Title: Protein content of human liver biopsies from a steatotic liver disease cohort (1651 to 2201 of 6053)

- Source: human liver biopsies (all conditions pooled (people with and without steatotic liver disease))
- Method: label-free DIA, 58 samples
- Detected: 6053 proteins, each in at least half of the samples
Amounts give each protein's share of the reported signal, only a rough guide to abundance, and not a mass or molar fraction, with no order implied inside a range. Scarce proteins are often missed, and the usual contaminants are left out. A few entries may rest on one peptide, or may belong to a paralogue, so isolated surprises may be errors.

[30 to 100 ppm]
gene name	description
ABCA6	ATP-binding cassette sub-family A member 6
ABCB11	Bile salt export pump
ABCB4	Phosphatidylcholine translocator ABCB4
ABCB6	ATP-binding cassette sub-family B member 6
ABCE1	ATP-binding cassette sub-family E member 1
ABCF1	ATP-binding cassette sub-family F member 1
ABHD10	Palmitoyl-protein thioesterase ABHD10, mitochondrial
ABHD16A	Phosphatidylserine lipase ABHD16A
ACACA	Acetyl-CoA carboxylase 1
ACADL	Long-chain specific acyl-CoA dehydrogenase, mitochondrial
ACAP1	Arf-GAP with coiled-coil, ANK repeat and PH domain-containing protein 1
ACOT1	Acyl-coenzyme A thioesterase 1
ACOT12	Acetyl-coenzyme A thioesterase
ACOT9	Acyl-coenzyme A thioesterase 9, mitochondrial
ACSF3	Malonate--CoA ligase ACSF3, mitochondrial
ACSL3	Fatty acid CoA ligase Acsl3
ACSL4	Long-chain-fatty-acid--CoA ligase 4
ACSL6	Long-chain-fatty-acid--CoA ligase 6
ACTR10	Actin-related protein 10
ACTR1A	Alpha-centractin
ADHFE1	Hydroxyacid-oxoacid transhydrogenase, mitochondrial
ADSS2	Adenylosuccinate synthetase isozyme 2
AFDN	Afadin
AFM	Afamin
AGK	Acylglycerol kinase, mitochondrial
AGPAT3	1-acyl-sn-glycerol-3-phosphate acyltransferase gamma
AGT	Angiotensinogen
AHCYL1	S-adenosylhomocysteine hydrolase-like protein 1
AIMP2	Aminoacyl tRNA synthase complex-interacting multifunctional protein 2
ALCAM	CD166 antigen
ALDH16A1	Aldehyde dehydrogenase family 16 member A1
ALDH18A1	Delta-1-pyrroline-5-carboxylate synthase
AP1G1	AP-1 complex subunit gamma-1
AP3S1	AP-3 complex subunit sigma-1
APOC2	Apolipoprotein C-II
APOL3	Apolipoprotein L3
APOM	Apolipoprotein M
ARHGAP1	Rho GTPase-activating protein 1
ARL3	ADP-ribosylation factor-like protein 3
ARL8B	ADP-ribosylation factor-like protein 8B
ARPC2	Actin-related protein 2/3 complex subunit 2
ASGR2	Asialoglycoprotein receptor 2
ASPH	Aspartyl/asparaginyl beta-hydroxylase
ATAD1	Outer mitochondrial transmembrane helix translocase
ATL3	Atlastin-3
ATP1B3	Sodium/potassium-transporting ATPase subunit beta-3
ATP5MJ	ATP synthase F(0) complex subunit j, mitochondrial
ATP6V0D1	V-type proton ATPase subunit d 1
ATP6V1G1	V-type proton ATPase subunit G 1
ATP8A1	Phospholipid-transporting ATPase IA
AZGP1	Zinc-alpha-2-glycoprotein
BASP1	Brain acid soluble protein 1
BAX	Apoptosis regulator BAX
BCL2L13	Bcl-2-like protein 13
BID	BH3-interacting domain death agonist
BLMH	Bleomycin hydrolase
BLVRA	Biliverdin reductase A
BPGM	Bisphosphoglycerate mutase
BST2	Bone marrow stromal antigen 2
BUB3	Mitotic checkpoint protein BUB3
C1QA	Complement C1q subcomponent subunit A
C1QC	Complement C1q subcomponent subunit C
C1R	Complement C1r subcomponent
C8A	Complement component C8 alpha chain
C9orf78	Splicing factor C9orf78
CAB39L	Calcium-binding protein 39-like
CACYBP	Calcyclin-binding protein
CAMK2B	Calcium/calmodulin-dependent protein kinase type II subunit beta
CAMK2D	Calcium/calmodulin-dependent protein kinase type II subunit delta
CAPN2	Calpain-2 catalytic subunit
CARMIL1	F-actin-uncapping protein LRRC16A
CAST	Calpastatin
CAV1	Caveolin-1
CC2D2A	Coiled-coil and C2 domain-containing protein 2A
CCAR2	Cell cycle and apoptosis regulator protein 2
CD36	Platelet glycoprotein 4
CD59	CD59 glycoprotein
CD99	CD99 antigen
CDC5L	Cell division cycle 5-like protein
CDH2	Cadherin-2
CDV3	Protein CDV3 homolog
CFHR3	Complement factor H-related protein 3
CGN	Cingulin
CHL1	Neural cell adhesion molecule L1-like protein
CHMP2A	Charged multivesicular body protein 2a
CIAO1	Probable cytosolic iron-sulfur protein assembly protein CIAO1
CIAO2A	Cytosolic iron-sulfur assembly component 2A
CIRBP	Cold-inducible RNA-binding protein
CLEC4G	C-type lectin domain family 4 member G
CLMN	Calmin
CLPB	Mitochondrial disaggregase
CLPTM1	Putative lipid scramblase CLPTM1
CLPX	ATP-dependent clpX-like chaperone, mitochondrial
CLTB	Clathrin light chain B
CLUH	Clustered mitochondria protein homolog
COBLL1	Cordon-bleu protein-like 1
COG5	Conserved oligomeric Golgi complex subunit 5
COL5A2	Collagen alpha-2(V) chain
COL5A3	Collagen alpha-3(V) chain
COPG2	Coatomer subunit gamma-2
COPS3	COP9 signalosome complex subunit 3
COPS4	COP9 signalosome complex subunit 4
COPS5	COP9 signalosome complex subunit 5
COPS8	COP9 signalosome complex subunit 8
COQ7	NADPH-dependent 3-demethoxyubiquinone 3-hydroxylase, mitochondrial
COQ8A	Atypical kinase COQ8A, mitochondrial
COQ9	Ubiquinone biosynthesis protein COQ9, mitochondrial
COX6B1	Cytochrome c oxidase subunit 6B1
COX7B	Cytochrome c oxidase subunit 7B, mitochondrial
COX7C	Cytochrome c oxidase subunit 7C, mitochondrial
COX8A	Cytochrome c oxidase subunit 8A, mitochondrial
CPNE1	Copine-1
CPNE8	Copine-8
CPPED1	Serine/threonine-protein phosphatase CPPED1
CRKL	Crk-like protein
CSDE1	Cold shock domain-containing protein E1
CSRP1	Cysteine and glycine-rich protein 1
CTSA	Lysosomal protective protein
CXADR	Coxsackievirus and adenovirus receptor
CYFIP1	Cytoplasmic FMR1-interacting protein 1
CYP2C18	Cytochrome P450 2C18
CZIB	CXXC motif containing zinc binding protein
DAG1	Dystroglycan 1
DARS2	Aspartate--tRNA ligase, mitochondrial
DAZAP1	DAZ-associated protein 1
DCAF11	DDB1- and CUL4-associated factor 11
DCTN3	Dynactin subunit 3
DCUN1D1	DCN1-like protein 1
DDAH2	Putative hydrolase DDAH2
DDRGK1	DDRGK domain-containing protein 1
DDX3X	ATP-dependent RNA helicase DDX3X
DDX5	Probable ATP-dependent RNA helicase DDX5
DERA	Deoxyribose-phosphate aldolase
DERL1	Derlin-1
DHRS3	Short-chain dehydrogenase/reductase 3
DHX57	Putative ATP-dependent RNA helicase DHX57
DIAPH1	Protein diaphanous homolog 1
DNAJA3	DnaJ homolog subfamily A member 3, mitochondrial
DNAJB11	DnaJ homolog subfamily B member 11
DNAJC11	DnaJ homolog subfamily C member 11
DNAJC3	DnaJ homolog subfamily C member 3
DNM1L	Dynamin-1-like protein
DPM1	Dolichol-phosphate mannosyltransferase subunit 1
DPY19L4	Probable C-mannosyltransferase DPY19L4
DRG1	Developmentally-regulated GTP-binding protein 1
DUSP23	Dual specificity protein phosphatase 23
DYNC1I2	Cytoplasmic dynein 1 intermediate chain 2
EARS2	Nondiscriminating glutamyl-tRNA synthetase EARS2, mitochondrial
EGFR	Epidermal growth factor receptor
EHD4	EH domain-containing protein 4
EIF1AX	Eukaryotic translation initiation factor 1A, X-chromosomal
EIF2S2	Eukaryotic translation initiation factor 2 subunit 2
EIF3E	Eukaryotic translation initiation factor 3 subunit E
EIF3I	Eukaryotic translation initiation factor 3 subunit I
EIF3L	Eukaryotic translation initiation factor 3 subunit L
EIF4A3	Eukaryotic initiation factor 4A-III
EIF4H	Eukaryotic translation initiation factor 4H
EIF5B	Eukaryotic translation initiation factor 5B
ELANE	Neutrophil elastase
ELOB	Elongin-B
ENOSF1	Mitochondrial enolase superfamily member 1
ENPEP	Glutamyl aminopeptidase
ENPP1	Ectonucleotide pyrophosphatase/phosphodiesterase family member 1
EPS8L2	Epidermal growth factor receptor kinase substrate 8-like protein 2
EPX	Eosinophil peroxidase
ERLIN1	Erlin-1
EXOSC5	Exosome complex component RRP46
F12	Coagulation factor XII
FAF2	FAS-associated factor 2
FAM133B/FAM133A	Protein FAM133B
FAM151A	Protein FAM151A
FARSB	Phenylalanine--tRNA ligase beta subunit
FCER1G	High affinity immunoglobulin epsilon receptor subunit gamma
FCGRT	IgG receptor FcRn large subunit p51
FDFT1	Squalene synthase
FGGY	FGGY carbohydrate kinase domain-containing protein
FHL1	Four and a half LIM domains protein 1
FKBP2	Peptidyl-prolyl cis-trans isomerase FKBP2
FKBP4	Peptidyl-prolyl cis-trans isomerase FKBP4
FKBP5	Peptidyl-prolyl cis-trans isomerase FKBP5
FLOT1	Flotillin-1
FUBP3	Far upstream element-binding protein 3
FUCA1	Tissue alpha-L-fucosidase
FUNDC2	FUN14 domain-containing protein 2
FUOM	Fucose mutarotase
FXR2	RNA-binding protein FXR2
G3BP2	Ras GTPase-activating protein-binding protein 2
GALK2	N-acetylgalactosamine kinase
GALNT2	Polypeptide N-acetylgalactosaminyltransferase 2
GCKR	Glucokinase regulatory protein
GCLM	Glutamate--cysteine ligase regulatory subunit
GDI1	Rab GDP dissociation inhibitor alpha
GHITM	Growth hormone-inducible transmembrane protein
GIMAP4	GTPase IMAP family member 4
GLRX	Glutaredoxin-1
GLRX3	Glutaredoxin-3
GLRX5	Glutaredoxin-related protein 5, mitochondrial
GLS2	Glutaminase liver isoform, mitochondrial
GMPPA	Mannose-1-phosphate guanylyltransferase regulatory subunit alpha
GNAI2	Guanine nucleotide-binding protein G(i) subunit alpha-2
GNAO1	Guanine nucleotide-binding protein G(o) subunit alpha
GNG12	Guanine nucleotide-binding protein G(I)/G(S)/G(O) subunit gamma-12
GNG5	Guanine nucleotide-binding protein G(I)/G(S)/G(O) subunit gamma-5
GNPDA1	Glucosamine-6-phosphate deaminase 1
GPAM	Glycerol-3-phosphate acyltransferase 1, mitochondrial
GRB2	Growth factor receptor-bound protein 2
GSPT1	Eukaryotic peptide chain release factor GTP-binding subunit ERF3A
GSTM2	Glutathione S-transferase Mu 2
GSTM4	Glutathione S-transferase Mu 4
GTF2IRD2	General transcription factor II-I repeat domain-containing protein 2A
HABP2	Factor VII-activating protease
HACL1	2-hydroxyacyl-CoA lyase 1
HBG2	Hemoglobin subunit gamma-2
HDAC1	Histone deacetylase 1
HDHD2	Haloacid dehalogenase-like hydrolase domain-containing protein 2
HLA-DRB1	HLA class II histocompatibility antigen, DRB1 beta chain
HLA-G	HLA class I histocompatibility antigen, alpha chain G
HMGB2	High mobility group protein B2
HMGN1	Non-histone chromosomal protein HMG-14
HMOX1	Heme oxygenase 1
HNRNPA0	Heterogeneous nuclear ribonucleoprotein A0
HNRNPAB	Heterogeneous nuclear ribonucleoprotein A/B
HNRNPUL1	Heterogeneous nuclear ribonucleoprotein U-like protein 1
HRG	Histidine-rich glycoprotein
HSD17B2	17-beta-hydroxysteroid dehydrogenase type 2
HTATIP2	Protein HTATIP2
HTRA2	Serine protease HTRA2, mitochondrial
IAH1	Isoamyl acetate-hydrolyzing esterase 1 homolog
IARS1	Isoleucine--tRNA ligase, cytoplasmic
IBA57	Iron-sulfur cluster assembly factor IBA57, mitochondrial
ICAM1	Intercellular adhesion molecule 1
IDH3A	Isocitrate dehydrogenase [NAD] subunit alpha, mitochondrial
IER3IP1	Immediate early response 3-interacting protein 1
IGHG4	Immunoglobulin heavy constant gamma 4
IGHV3-30/IGHV3-30-5	Immunoglobulin heavy variable 3-30
IGHV3-73	Immunoglobulin heavy variable 3-73
IGKV6D-21	Immunoglobulin kappa variable 6D-21
IKBIP	Inhibitor of nuclear factor kappa-B kinase-interacting protein
INHBE	Inhibin beta E chain
INTS4	Integrator complex subunit 4
IPO4	Importin-4
IPO5	Importin-5
IST1	IST1 homolog
ISY1	Pre-mRNA-splicing factor ISY1 homolog
ITIH1	Inter-alpha-trypsin inhibitor heavy chain H1
ITIH4	Inter-alpha-trypsin inhibitor heavy chain H4
ITPR2	Inositol 1,4,5-trisphosphate-gated calcium channel ITPR2
ITPR3	Inositol 1,4,5-trisphosphate-gated calcium channel ITPR3
JAGN1	Protein jagunal homolog 1
JPT2	Jupiter microtubule associated homolog 2
JUP	Junction plakoglobin
KANK2	KN motif and ankyrin repeat domain-containing protein 2
KARS1	Lysine--tRNA ligase
KDM4D	Lysine-specific demethylase 4D
KIF5B	Kinesin-1 heavy chain
KPNA1	Importin subunit alpha-5
KPNB1	Importin subunit beta-1
KRT7	Keratin, type II cytoskeletal 7
LACTB	Serine beta-lactamase-like protein LACTB, mitochondrial
LAMP2	Lysosome-associated membrane glycoprotein 2
LAMTOR1	Ragulator complex protein LAMTOR1
LARS1	Leucine--tRNA ligase, cytoplasmic
LBR	Delta(14)-sterol reductase LBR
LETM1	Mitochondrial proton/calcium exchanger protein
LGALS3BP	Galectin-3-binding protein
LIMS2	LIM and senescent cell antigen-like-containing domain protein 2
LIN7A	Protein lin-7 homolog A
LIN7C	Protein lin-7 homolog C
LMF2	Lipase maturation factor 2
LNPK	Endoplasmic reticulum junction formation protein lunapark
LPP	Lipoma-preferred partner
LRPAP1	Alpha-2-macroglobulin receptor-associated protein
LYPLA2	Acyl-protein thioesterase 2
LYPLAL1	Lysophospholipase-like protein 1
LYZ	Lysozyme C
MAGOH/MAGOHB	Protein mago nashi homolog
MAN1A1	Mannosyl-oligosaccharide 1,2-alpha-mannosidase IA
MANF	Mesencephalic astrocyte-derived neurotrophic factor
MAPK1	Mitogen-activated protein kinase 1
MARCKSL1	MARCKS-related protein
MARS1	Methionine--tRNA ligase, cytoplasmic
MAVS	Mitochondrial antiviral-signaling protein
MDN1	Midasin
ME2	NAD-dependent malic enzyme, mitochondrial
MECR	Enoyl-[acyl-carrier-protein] reductase, mitochondrial
MEMO1	Protein MEMO1
MESD	LRP chaperone MESD
MGLL	Monoglyceride lipase
MGMT	Methylated-DNA--protein-cysteine methyltransferase
MGST3	Glutathione S-transferase 3, mitochondrial
MIX23	Protein MIX23
MOSPD2	Motile sperm domain-containing protein 2
MRTO4	mRNA turnover protein 4 homolog
MSL1	Male-specific lethal 1 homolog
MSRA	Mitochondrial peptide methionine sulfoxide reductase
MT-ND3	NADH-ubiquinone oxidoreductase chain 3
MT-ND4	NADH-ubiquinone oxidoreductase chain 4
MT1H	Metallothionein-1H
MTAP	S-methyl-5'-thioadenosine phosphorylase
MTARC1	Mitochondrial amidoxime-reducing component 1
MTCH1	Mitochondrial carrier homolog 1
MTFMT	Methionyl-tRNA formyltransferase, mitochondrial
MTG1	Mitochondrial ribosome-associated GTPase 1
MTMR6	Phosphatidylinositol-3,5-bisphosphate 3-phosphatase MTMR6
MYG1	MYG1 exonuclease
MYO18A	Unconventional myosin-XVIIIa
NAGA	Alpha-N-acetylgalactosaminidase
NAGS	N-acetylglutamate synthase, mitochondrial
NAP1L4	Nucleosome assembly protein 1-like 4
NARS2	Asparaginyl-tRNA synthetase
NCOR2	Nuclear receptor corepressor 2
NDRG1	Protein NDRG1
NDUFA11	NADH dehydrogenase [ubiquinone] 1 alpha subcomplex subunit 11
NDUFA2	NADH dehydrogenase [ubiquinone] 1 alpha subcomplex subunit 2
NDUFA5	NADH dehydrogenase [ubiquinone] 1 alpha subcomplex subunit 5
NDUFA8	NADH dehydrogenase [ubiquinone] 1 alpha subcomplex subunit 8
NDUFB3	NADH dehydrogenase [ubiquinone] 1 beta subcomplex subunit 3
NDUFB5	NADH dehydrogenase [ubiquinone] 1 beta subcomplex subunit 5, mitochondrial
NDUFB6	NADH dehydrogenase [ubiquinone] 1 beta subcomplex subunit 6
NDUFB8	NADH dehydrogenase [ubiquinone] 1 beta subcomplex subunit 8, mitochondrial
NDUFB9	NADH dehydrogenase [ubiquinone] 1 beta subcomplex subunit 9
NDUFS2	NADH dehydrogenase [ubiquinone] iron-sulfur protein 2, mitochondrial
NDUFS4	NADH dehydrogenase [ubiquinone] iron-sulfur protein 4, mitochondrial
NDUFS7	NADH dehydrogenase [ubiquinone] iron-sulfur protein 7, mitochondrial
NDUFS8	NADH dehydrogenase [ubiquinone] iron-sulfur protein 8, mitochondrial
NFIA	Nuclear factor 1 A-type
NIF3L1	NIF3-like protein 1
NMT1	Glycylpeptide N-tetradecanoyltransferase 1
NSF	Vesicle-fusing ATPase
NT5E	5'-nucleotidase
NUDCD2	NudC domain-containing protein 2
NUDT16	U8 snoRNA-decapping enzyme
NUDT6	Nucleoside diphosphate-linked moiety X motif 6
OAT	Ornithine aminotransferase, mitochondrial
OPA1	Dynamin-like GTPase OPA1, mitochondrial
OPA3	Optic atrophy 3 protein
OSTF1	Osteoclast-stimulating factor 1
PACSIN2	Protein kinase C and casein kinase substrate in neurons protein 2
PACSIN3	Protein kinase C and casein kinase substrate in neurons protein 3
PAFAH1B1	Platelet-activating factor acetylhydrolase IB subunit beta
PAFAH1B3	Platelet-activating factor acetylhydrolase IB subunit alpha1
PALM3	Paralemmin-3
PALMD	Palmdelphin
PARP1	Poly [ADP-ribose] polymerase 1
PARVA	Alpha-parvin
PAXX	Protein PAXX
PDCD5	Programmed cell death protein 5
PDCD6	Programmed cell death protein 6
PDF	Peptide deformylase, mitochondrial
PDXDC1	Pyridoxal-dependent decarboxylase domain-containing protein 1
PEF1	Peflin
PEX11G	Peroxisomal membrane protein 11C
PFKFB2	6-phosphofructo-2-kinase/fructose-2,6-bisphosphatase 2
PFN2	Profilin-2
PHKB	Phosphorylase b kinase regulatory subunit beta
PHOX2B	Paired mesoderm homeobox protein 2B
PIN1	Peptidyl-prolyl cis-trans isomerase NIMA-interacting 1
PITPNA	Phosphatidylinositol transfer protein alpha isoform
PKN1	Serine/threonine-protein kinase N1
PLEK	Pleckstrin
PLEKHA5	Pleckstrin homology domain-containing family A member 5
PMPCA	Mitochondrial-processing peptidase subunit alpha
POLD2	DNA polymerase delta subunit 2
POLDIP2	Polymerase delta-interacting protein 2
PPIL1	Peptidyl-prolyl cis-trans isomerase-like 1
PPP1CC	Serine/threonine-protein phosphatase PP1-gamma catalytic subunit
PPP6R2	Serine/threonine-protein phosphatase 6 regulatory subunit 2
PPT1	Palmitoyl-protein thioesterase 1
PRCP	Lysosomal Pro-X carboxypeptidase
PREP	Prolyl endopeptidase
PRKAR1A	cAMP-dependent protein kinase type I-alpha regulatory subunit
PRPF19	Pre-mRNA-processing factor 19
PRPS1	Ribose-phosphate pyrophosphokinase 1
PRPSAP2	Phosphoribosyl pyrophosphate synthase-associated protein 2
PSAP	Prosaposin
PSMD4	26S proteasome non-ATPase regulatory subunit 4
PSMD5	26S proteasome non-ATPase regulatory subunit 5
PTDSS1	Phosphatidylserine synthase 1
PTER	N-acetyltaurine hydrolase
PTGR2	Prostaglandin reductase 2
PTPN11	Tyrosine-protein phosphatase non-receptor type 11
PYM1	Partner of Y14 and mago
QKI	KH domain-containing RNA-binding protein QKI
RAB10	Ras-related protein Rab-10
RAB13	Ras-related protein Rab-13
RAB21	Ras-related protein Rab-21
RAB32	Ras-related protein Rab-32
RAB5C	Ras-related protein Rab-5C
RALB	Ras-related protein Ral-B
RAP1B	Ras-related protein Rap-1b
RASA1	Ras GTPase-activating protein 1
RBBP7	Histone-binding protein RBBP7
RBM7	RNA-binding protein 7
RBM8A	RNA-binding protein 8A
RCC1	Regulator of chromosome condensation
RCN1	Reticulocalbin-1
RDH14	Retinol dehydrogenase 14
RECQL5	ATP-dependent DNA helicase Q5
RER1	Protein RER1
RETSAT	All-trans-retinol 13,14-reductase
RGPD4	RanBP2-like and GRIP domain-containing protein 4
RHOC	Rho-related GTP-binding protein RhoC
RMDN1	Regulator of microtubule dynamics protein 1
RMDN2	Regulator of microtubule dynamics protein 2
RMDN3	Regulator of microtubule dynamics protein 3
RNASE2	Non-secretory ribonuclease
RNASE3	Eosinophil cationic protein
RPL15	Large ribosomal subunit protein eL15
RPLP2	Large ribosomal subunit protein P2
RPS15	Small ribosomal subunit protein uS19
RSL1D1	Ribosomal L1 domain-containing protein 1
RTCB	RNA-splicing ligase RtcB homolog
RUVBL2	RuvB-like 2
S100A4	Protein S100-A4
S100A6	Protein S100-A6
SAA4	Serum amyloid A-4 protein
SAFB2	Scaffold attachment factor B2
SAP18	Histone deacetylase complex subunit SAP18
SBDS	Ribosome maturation protein SBDS
SCD	Stearoyl-CoA desaturase
SCO1	Protein SCO1 homolog, mitochondrial
SCYL1	N-terminal kinase-like protein
SDCBP2	Syntenin-2
SDF2L1	Stromal cell-derived factor 2-like protein 1
SDHC	Succinate dehydrogenase cytochrome b560 subunit, mitochondrial
SDHD	Succinate dehydrogenase [ubiquinone] cytochrome b small subunit, mitochondrial
SDS	L-serine dehydratase/L-threonine deaminase
SEC11C	Signal peptidase complex catalytic subunit SEC11C
SEC14L4	SEC14-like protein 4
SEC16A	Protein transport protein Sec16A
SEC24D	Protein transport protein Sec24D
SEC62	Translocation protein SEC62
SELENOO	Protein adenylyltransferase SelO, mitochondrial
SEPHS2	Selenide, water dikinase 2
SEPSECS	O-phosphoseryl-tRNA(Sec) selenium transferase
SEPTIN8	Septin-8
SERBP1	SERPINE1 mRNA-binding protein 1
SERPINB1	Leukocyte elastase inhibitor
SERPINB9	Serpin B9
SERPINF1	Pigment epithelium-derived factor
SERPINF2	Alpha-2-antiplasmin
SERPING1	Plasma protease C1 inhibitor
SFXN2	Sideroflexin-2
SFXN5	Sideroflexin-5
SHFL	Shiftless antiviral inhibitor of ribosomal frameshifting protein
SHTN1	Shootin-1
SIPA1	Signal-induced proliferation-associated protein 1
SKP1	S-phase kinase-associated protein 1
SLC25A22	Mitochondrial glutamate carrier 1
SLC38A4	Sodium-coupled neutral amino acid transporter 4
SLC39A11	Zinc transporter ZIP11
SLC67A1	Solute carrier family 67 member A1
SLCO1B3	Solute carrier organic anion transporter family member 1B3
SMAP	Small acidic protein
SMARCC1	SWI/SNF complex subunit SMARCC1
SNAP29	Synaptosomal-associated protein 29
SNRPA	U1 small nuclear ribonucleoprotein A
SNRPA1	U2 small nuclear ribonucleoprotein A'
SNRPB/SNRPN	Small nuclear ribonucleoprotein-associated proteins B and B'
SNTB1	Beta-1-syntrophin
SNU13	NHP2-like protein 1
SNX1	Sorting nexin-1
SNX12	Sorting nexin-12
SNX9	Sorting nexin-9
SORBS3	Vinexin
SPECC1L	Cytospin-A
SPTBN2	Spectrin beta chain, non-erythrocytic 2
SRC	Proto-oncogene tyrosine-protein kinase Src
SRI	Sorcin
SRP14	Signal recognition particle 14 kDa protein
SRP54	Signal recognition particle subunit SRP54
SRP68	Signal recognition particle subunit SRP68
SRRM2	Serine/arginine repetitive matrix protein 2
SRXN1	Sulfiredoxin-1
SSB	Lupus La protein
SSU72	RNA polymerase II subunit A C-terminal domain phosphatase SSU72
STAT3	Signal transducer and activator of transcription 3
STAU1	Double-stranded RNA-binding protein Staufen homolog 1
STIM1	Stromal interaction molecule 1
STING1	Stimulator of interferon genes protein
STRAP	Serine-threonine kinase receptor-associated protein
STX7	Syntaxin-7
SUGT1	Protein SGT1 homolog
SULT1B1	Sulfotransferase 1B1
SYNCRIP	Heterogeneous nuclear ribonucleoprotein Q
SYNJ2BP	Synaptojanin-2-binding protein
TAGLN	Transgelin
TBC1D24	TBC1 domain family member 24
TBCB	Tubulin-folding cofactor B
TBL2	Transducin beta-like protein 2
TCEA1	Transcription elongation factor A protein 1
TDRD7	Tudor domain-containing protein 7
TEX2	Testis-expressed protein 2
TFRC	Transferrin receptor protein 1
TIAM1	Rho guanine nucleotide exchange factor TIAM1
TIMM44	Mitochondrial import inner membrane translocase subunit TIM44
TINAGL1	Tubulointerstitial nephritis antigen-like
TJP2	Tight junction protein 2
TK2	Thymidine kinase 2, mitochondrial
TLCD4	TLC domain-containing protein 4
TM9SF2	Transmembrane 9 superfamily member 2
TM9SF3	Transmembrane 9 superfamily member 3
TMA7	Translation machinery-associated protein 7
TMEM126A	Transmembrane protein 126A
TMEM135	Transmembrane protein 135
TMEM230	Transmembrane protein 230
TMEM258	Dolichyl-diphosphooligosaccharide--protein glycosyltransferase subunit TMEM258
TMEM33	Transmembrane protein 33
TMUB1	Transmembrane and ubiquitin-like domain-containing protein 1
TNC	Tenascin
TNPO1	Transportin-1
TOM1	Target of Myb1 membrane trafficking protein
TOR1AIP1	Torsin-1A-interacting protein 1
TPD52	Tumor protein D52
TPM1	Tropomyosin alpha-1 chain
TPSB2/TPSAB1	Tryptase beta-2
TRAPPC3	Trafficking protein particle complex subunit 3
TSPAN8	Tetraspanin-8
TSPO	Translocator protein
TTLL12	Tubulin--tyrosine ligase-like protein 12
TUBA8	Tubulin alpha-8 chain
TXNDC12	Thioredoxin domain-containing protein 12
U2AF2	Splicing factor U2AF 65 kDa subunit
UAP1	UDP-N-acetylhexosamine pyrophosphorylase
UBE2I	SUMO-conjugating enzyme UBC9
UBE2K	Ubiquitin-conjugating enzyme E2 K
UBE2L3	Ubiquitin-conjugating enzyme E2 L3
UBE2V2	Ubiquitin-conjugating enzyme E2 variant 2
UBQLN1	Ubiquilin-1
UBXN4	UBX domain-containing protein 4
UFC1	Ubiquitin-fold modifier-conjugating enzyme 1
UFD1	Ubiquitin recognition factor in ER-associated degradation protein 1
UFM1	Ubiquitin-fold modifier 1
UGT1A3	UDP-glucuronosyltransferase 1A3
UPF1	Regulator of nonsense transcripts 1
UQCR10	Cytochrome b-c1 complex subunit 9
UQCRH	Cytochrome b-c1 complex subunit 6, mitochondrial
UQCRQ	Cytochrome b-c1 complex subunit 8
USP14	Ubiquitin carboxyl-terminal hydrolase 14
UTP14A	U3 small nucleolar RNA-associated protein 14 homolog A
VAMP8	Vesicle-associated membrane protein 8
VDAC3	Non-selective voltage-gated ion channel VDAC3
VPS13D	Intermembrane lipid transfer protein VPS13D
VPS29	Vacuolar protein sorting-associated protein 29
VWA8	von Willebrand factor A domain-containing protein 8
WARS1	Tryptophan--tRNA ligase, cytoplasmic
WDR26	WD repeat-containing protein 26
WDR5	WD repeat-containing protein 5
XPNPEP3	Xaa-Pro aminopeptidase 3
YWHAQ	14-3-3 protein theta
ZNG1F/ZNG1C/ZNG1E/…	Zinc-regulated GTPase metalloprotein activator 1F